# C2 (Complement C2), Homo sapiens

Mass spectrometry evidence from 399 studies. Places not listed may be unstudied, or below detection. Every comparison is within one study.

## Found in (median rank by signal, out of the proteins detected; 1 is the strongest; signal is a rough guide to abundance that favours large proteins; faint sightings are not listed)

• surgical drain fluid: #100 of 1700 (1 study)
• amniotic fluid: #140 of 1700 (2 studies, 100 to 180)
• exhaled breath condensate: #60 of 270 (1 study)
• drain fluid: #150 of 1500 (1 study)
• exhaled breath condensate (Homo sapiens with Mycobacterium tuberculosis): #67 of 240 (1 study)
• aortic valve: #270 of 3800 (1 study)
• follicular fluid: #110 of 590 (2 studies, 93 to 130)
• synovial membrane: #450 of 7000 (1 study)
• synovial fluid: #99 of 310 (3 studies, 81 to 120)
• lymph node perfusate: #220 of 1500 (1 study)
• cord blood plasma: #72 of 150 (1 study)
• cerebrospinal fluid: #160 of 680 (32 studies, middle half 120 to 180)
• aqueous humor: #170 of 740 (6 studies, 53 to 290)
• sonicate fluid: #270 of 1900 (2 studies, 260 to 280)
• wound fluid: #170 of 750 (1 study)
• IVF culture medium: #62 of 90 (1 study)
• blood serum: #120 of 320 (33 studies, middle half 100 to 140)
• bronchoalveolar lavage fluid: #300 of 1800 (5 studies, 170 to 2700)
• blood plasma: #130 of 330 (71 studies, middle half 100 to 140)
• blood: #220 of 950 (1 study)
• gingival crevicular fluid (Homo sapiens with microbial community): #380 of 2500 (1 study)
• vitreous humor: #190 of 600 (4 studies, 100 to 430)
• blood plasma (Homo sapiens with Severe acute respiratory syndrome coronavirus 2): #140 of 290 (1 study)
• seroma fluid: #120 of 210 (1 study)
• mural thrombus: #340 of 1700 (1 study)
• carotid artery: #380 of 2200 (1 study)
• platelet-rich fibrin: #110 of 180 (1 study)
• VL-17A cells: #700 of 6100 (1 study)
• bile: #420 of 2000 (2 studies, 380 to 450)
• mitral valve: #510 of 3000 (1 study)
• gingival crevicular fluid: #290 of 880 (1 study)
• carotid atherosclerotic plaque: #580 of 3000 (2 studies, 340 to 820)
• metastatic pancreatic ductal adenocarcinoma tumor: #1100 of 7000 (1 study)
• pleura: #980 of 5500 (1 study)
• dermal interstitial fluid: #400 of 900 (1 study)
• pancreatic tumor stroma: #630 of 1900 (1 study)
• femoral artery: #870 of 3600 (1 study)
• arterial media: #380 of 670 (1 study)
• bronchoalveolar lavage fluid (Homo sapiens with Severe acute respiratory syndrome coronavirus 2): #400 of 720 (1 study)
• nucleus pulposus: #430 of 830 (1 study)
• tear fluid: #830 of 3000 (5 studies, 390 to 1000)
• saliva: #430 of 780 (2 studies, 370 to 500)
• anterior lens capsule: #1200 of 5500 (1 study)
• skull bone marrow: #1100 of 4300 (1 study)
• breast: #1100 of 4200 (4 studies, 800 to 1800)
• colon: #1200 of 4800 (3 studies, 210 to 3900)
• nasal secretions: #650 of 1400 (1 study)
• infrarenal aorta: #900 of 2300 (1 study)
• liver metastasis: #1600 of 7000 (1 study)
• lung: #1400 of 4600 (6 studies, 760 to 2000)
• left atrial appendage: #1000 of 2200 (1 study)
• tonsil: #1000 of 2200 (1 study)
• olfactory mucosa: #1300 of 3300 (1 study)
• thoracic aorta: #1800 of 6800 (1 study)
• ovarian carcinoma: #1500 of 4400 (1 study)
• ovarian tumor: #1900 of 7300 (3 studies, 1500 to 5100)
• thrombus: #1100 of 2300 (1 study)
• trigeminal ganglion: #1100 of 2300 (1 study)
• ovary: #1100 of 2300 (1 study)
• seminal vesicle: #990 of 1800 (1 study)
• urine: #1000 of 2000 (1 study)
• pancreatic stroma: #1100 of 2000 (1 study)
• pancreatic tumor: #1800 of 5100 (4 studies, 750 to 4200)
• meninges: #1400 of 3100 (1 study)
• kidney tubulointerstitium: #2100 of 6800 (1 study)
• sputum: #1000 of 1500 (2 studies, 640 to 1400)
• head and neck squamous cell carcinoma tumor: #2500 of 9200 (1 study)
• subcutaneous adipose tissue: #1600 of 3600 (2 studies, 890 to 2300)
• outer annulus fibrosus: #1000 of 1500 (1 study)
• visceral adipose tissue: #1200 of 2000 (2 studies, 760 to 1700)
• adrenal gland: #2100 of 6300 (3 studies, 1600 to 2600)
• skull: #1800 of 4200 (2 studies, 920 to 2600)
• oral squamous cell carcinoma: #1900 of 4600 (1 study)
• heart left ventricle: #2100 of 5500 (3 studies, 1700 to 3400)
• right atrial appendage: #1800 of 3900 (1 study)
• myocardium: #2200 of 6000 (1 study)
• pelvis bone marrow: #2100 of 5500 (1 study)
• right atrium: #2100 of 5200 (2 studies, 1400 to 2800)
• brain: #2300 of 6300 (1 study)
• left ventricle myocardium: #1500 of 2700 (2 studies)
• skeletal muscle: #1800 of 3500 (4 studies, 750 to 2200)
• skin: #2000 of 4200 (6 studies, 910 to 2200)
• colon mucosa: #2200 of 4900 (1 study)
• colorectal tumor: #2500 of 6100 (3 studies, 2100 to 3200)
• left ventricle: #2600 of 6200 (3 studies, 2300 to 4300)
• Huh7 cells (Homo sapiens with MERS coronavirus): #2800 of 6900 (1 study)
• urinary bladder: #2300 of 4600 (1 study)
• right ventricle myocardium: #1700 of 2600 (1 study)
• melanoma: #2700 of 6100 (2 studies, 2300 to 3000)
• paraganglioma: #2000 of 3500 (1 study)
• anus: #1800 of 2600 (1 study)
• liver: #2500 of 4900 (13 studies, middle half 2100 to 2900)
• hepatocyte spheroids: #2200 of 3700 (1 study)
• ECRF24 cells: #2100 of 3300 (1 study)
• microglia: #3100 of 7200 (1 study)
• HepG2 cells: #3300 of 7400 (12 studies, middle half 2600 to 4400)
• glioblastoma tumor: #2200 of 3100 (1 study)
• esophagus: #3000 of 5900 (2 studies, 3000 to 3100)
• heart: #2600 of 4300 (2 studies, 2400 to 2700)
• pelvis: #2900 of 5400 (1 study)
• thyroid gland: #2600 of 4100 (2 studies, 2200 to 2900)
• kidney cortex: #3100 of 6200 (1 study)
• left atrium: #2900 of 5300 (1 study)
• colorectal cancer organoids: #3200 of 6200 (1 study)
• Huh7 cells: #3500 of 7200 (2 studies, 2300 to 4600)
• THP-1 macrophages: #3100 of 5500 (2 studies, 2400 to 3700)
• exocrine pancreas parenchyma: #3200 of 5900 (1 study)
• jejunal mucosa: #3300 of 6400 (1 study)
• kidney: #3100 of 5400 (2 studies, 2100 to 4100)
• tumor: #3300 of 6200 (1 study)
• pancreatic neuroendocrine neoplasm: #3500 of 7000 (1 study)
• iPSC-derived macrophages: #4000 of 9100 (1 study)
• hepatocytes: #3000 of 5100 (1 study)
• lung tumor: #3400 of 6600 (3 studies, 1000 to 3800)
• vertebra bone marrow: #3100 of 5400 (1 study)
• breast tumor: #2700 of 4100 (5 studies, 1200 to 4200)
• monocyte-derived macrophages: #3200 of 5800 (2 studies, 2900 to 3600)
• interventricular septum: #3200 of 5400 (1 study)
• nasal mucosa: #2700 of 4000 (1 study)
• iPSC-derived microglia: #3500 of 6500 (1 study)
• soleus muscle: #3300 of 5800 (1 study)
• kidney tubules: #3200 of 5000 (1 study)
• Huh7 cells (Homo sapiens with SARS coronavirus): #3700 of 6500 (1 study)
• vertebra: #3500 of 5700 (1 study)
• liver spheroids: #3700 of 5900 (1 study)
• U-87 MG cells: #4300 of 7400 (1 study)
• Huh7 cells (Homo sapiens with Severe acute respiratory syndrome coronavirus 2): #4500 of 7600 (1 study)
• medulloblastoma: #5000 of 7700 (2 studies, 4600 to 5500)
• MDA-MB-231 cells: #5600 of 9400 (1 study)
• medulloblastoma tumor: #5500 of 8300 (1 study)

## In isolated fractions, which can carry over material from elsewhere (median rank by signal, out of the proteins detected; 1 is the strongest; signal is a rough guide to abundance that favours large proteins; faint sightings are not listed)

• cerebrospinal fluid, depleted of abundant proteins: #68 of 1500 (2 studies, 41 to 94)
• amniotic fluid, depleted of abundant proteins (Homo sapiens with Human cytomegalovirus): #60 of 960 (1 study)
• blood serum, pH 11 aqueous phase fraction: #34 of 180 (1 study)
• blood serum, depleted of abundant proteins: #58 of 500 (14 studies, middle half 51 to 73)
• cerebrospinal fluid, bead-enriched fraction: #83 of 880 (1 study)
• blood plasma, bead-enriched proteins: #46 of 240 (1 study)
• synovial fluid, depleted of abundant proteins: #57 of 350 (1 study)
• blood plasma, depleted of abundant proteins: #73 of 560 (33 studies, middle half 63 to 91)
• PC-3 cells, extracellular vesicles: #240 of 3600 (1 study)
• blood plasma, depleted of abundant proteins (Homo sapiens with Salmonella enterica): #77 of 350 (1 study)
• bronchoalveolar lavage fluid, depleted of abundant proteins: #170 of 1700 (1 study)
• aqueous humor, depleted of abundant proteins: #110 of 530 (1 study)
• blood, depleted of abundant proteins: #140 of 710 (1 study)
• blood serum, extracellular vesicles (Homo sapiens with Mycobacterium tuberculosis): #100 of 390 (1 study)
• blood serum, extracellular vesicles: #140 of 580 (2 studies, 100 to 180)
• cerebrospinal fluid, extracellular vesicles: #210 of 1300 (1 study)
• kidney machine perfusate, depleted of abundant proteins: #160 of 600 (1 study)
• HepG2 cells, culture medium: #230 of 1100 (1 study)
• blood plasma, perchloric acid-soluble fraction: #190 of 660 (1 study)
• aorta, heparin cation exchange peak: #330 of 1900 (1 study)
• leukocyte- and platelet-rich fibrin, culture medium: #230 of 900 (1 study)
• breast fibroblasts, extracellular vesicles: #290 of 1100 (1 study)
• iPSC-derived astrocytes, culture medium: #530 of 3100 (1 study)
• iPSC-derived cardiomyocytes, culture medium: #430 of 1500 (1 study)
• nasal epithelial cells, mucus: #730 of 4000 (1 study)
• LNCaP cells, extracellular vesicles: #800 of 3800 (1 study)
• bronchial epithelial cells, mucus: #830 of 4000 (1 study)
• plasma cells, cell surface: #970 of 3500 (1 study)
• colorectal cancer organoids, culture medium: #1000 of 3700 (1 study)

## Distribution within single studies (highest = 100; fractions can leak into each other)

• hepatocytes 100, Kupffer cells 16, hepatic stellate cells 4
• fractions of blood plasma: depleted of abundant proteins 100, whole 87, extracellular vesicles 31
• fractions of aorta: heparin cation exchange peak 100, anion exchange late peak 36, whole extract 20

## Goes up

• term vs second trimester gestation, in extracellular vesicles isolated from human amniotic fluid: 1.6x (n=6)
• COVID-19 pneumonia vs healthy donors, in Top14 abundant-protein-depleted blood plasma from adult humans: 1.7x (n=10)
• gastric carcinoma after surgery vs healthy controls, in low molecular weight protein fraction of human serum: 2.1x (n=13)
• ventilator-associated pneumonia vs healthy controls, in serum from human adults: 1.5x (n=4)
• interferon gamma vs untreated, in cultured human cardiac endothelial cells: quantified only in Cardiac IFNγ (n=3)
• subarachnoid hemorrhage vs control, in cerebrospinal fluid from human patients: 1.6x (n=4)
• microsatellite stable colorectal cancer vs healthy colon, in newly synthesized secreted proteins in culture medium of patient-derived colon organoids: 150x (n=3)
• interferon gamma (600 ng/ml, 48 h) vs DMSO vehicle control, in colorectal cancer patient-derived organoid cells expanded in culture: 8.4x (n=3)
• hepatocellular carcinoma tumor vs adjacent non-tumor tissue, in liver tissue from patients with hepatocellular carcinoma: 2x (n=124)
• hepatocellular carcinoma vs intrahepatic cholangiocarcinoma on normal liver, in fresh-frozen tumour tissue from patients with liver or bile duct cancers: 8x (n=6)
• hepatocellular carcinoma tumor vs matched adjacent non-tumor tissue, in liver tissue of hepatocellular carcinoma patients: 2.2x (n=8)
• IFN-γ (24 h) vs no IFN-γ, both with PTP4A1 siRNA, in human NCI-H1944 lung adenocarcinoma cells: 2.1x (n=3)
• IFN-γ (48 h) vs no IFN-γ, both with PTP4A1 siRNA, in human NCI-H1944 lung adenocarcinoma cells: 2.5x (n=3)
• signet ring carcinoma cells vs non-cancerous epithelial cells, in laser-microdissected cells from formalin-fixed prostate tissue of a patient with signet ring cell carcinoma: 3.6x (n=3)
• HFrEF with right ventricular dysfunction vs non-failing donor hearts, in right ventricular myocardium of human hearts: 1.6x (n=10)
• LPS + IFNγ (48 h) vs PBS control, in PMA-differentiated human THP-1 macrophages: 6.9x (n=4)
• PMA-differentiated M0 macrophages vs undifferentiated THP-1 monocytes, in PMA-differentiated human THP-1 macrophages vs human THP-1 cells: quantified only in M0 (n=3)
• M1-like polarization (IFN-gamma + LPS) vs M0 macrophages, in PMA-differentiated human THP-1 macrophages: 3.6x (n=3)
• CKD stage 5 vs healthy controls, in urine of adult people: quantified only in CKD stage 5 (n=6)
• recipients 4 weeks after transplantation vs donors before transplantation, in urine of people in living kidney transplantation: 2.7x (n=23)
• reconditioning with whole blood vs decellularized, in tissue-engineered human veins: 3.1x (n=15)
• proliferative diabetic retinopathy vs idiopathic epiretinal membrane, in vitreous humor of patients undergoing vitrectomy, depleted of abundant proteins: 1.7x (n=4)
• proliferative diabetic retinopathy vs age-related macular degeneration, in vitreous humor of patients undergoing vitrectomy, depleted of abundant proteins: 2x (n=3)

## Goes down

• adrenocortical tumour vs normal adrenal tissue, in adrenal gland tissue from children: 2.1x (n=32)
• triple-negative breast tumor vs matched adjacent non-tumor tissue, in surgically resected breast tissue from patients with triple-negative breast cancer: 1.5x (n=9)
• 10 µM tebufenpyrad vs DMSO solvent control, 24 h, in culture medium of differentiated human HepaRG cells: 3.9x (n=3)
• PRMT6 knockout vs none, both in JMJD5 knockout cells, in human HepG2 cells: 1.6x (n=3)
• MERS-CoV infection (24 h) vs mock, in human Huh7 hepatoma cells: 1.3x (n=3)
• 5 uM alpha-amanitin (24 h) vs DMSO control, in secretome (conditioned medium) of human Huh-7 cells: 1.5x (n=2)
• iPSC 201B7 vs parental dermal fibroblasts, in human induced pluripotent stem cells 201B7 vs human dermal fibroblasts HDF1388 in culture: quantified only in Fibroblasts (n=3)
• periprosthetic joint infection vs non-infectious arthroplasty failure, in sonicate fluid from arthroplasty components removed at revision surgery from people: 1.8x (n=24)

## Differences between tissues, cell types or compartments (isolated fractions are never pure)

• anion exchange early peak vs protein extract, in guanidine-HCl extracts of thoracic aortic aneurysm tissue from patients: 1.9x higher (n=3)
• heparin cation exchange peak vs protein extract, in guanidine-HCl extracts of thoracic aortic aneurysm tissue from patients: 3.7x higher (n=4)
• EV-rich SEC fraction vs bulk protein SEC fraction, in Homo sapiens ascites: 15x lower (n=12)
• hepatic stellate cells vs hepatocytes, in Homo sapiens: 22x lower (n=3)
• HepG2 cells vs PH5CH hepatocytes, in Homo sapiens: 38x higher (n=3)
• liver sinusoidal endothelial cells vs hepatocytes, in Homo sapiens: quantified only in Hepatocytes (n=3)
• stroma vs tumor epithelium, in Homo sapiens: 8.3x higher (n=15)
• red blood cells vs dermal interstitial fluid, in Homo sapiens: 180x lower (n=5)
• skull vs vertebra, in Homo sapiens: 1.5x higher (n=15)
• subacromial bursa vs supraspinatus tendon, in Homo sapiens: 2.9x lower (n=7)